== AIFM2 Ferroptosis suppressor protein 1 in Bos taurus ==

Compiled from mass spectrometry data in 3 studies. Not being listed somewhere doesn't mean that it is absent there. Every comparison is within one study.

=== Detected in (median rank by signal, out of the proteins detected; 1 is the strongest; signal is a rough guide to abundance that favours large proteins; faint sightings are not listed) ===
- rumen epithelium  no. 1600 of 3000 (1 study)
- myoblasts  no. 2000 of 4800 (1 study)
- kidney  no. 3200 of 5200 (1 study)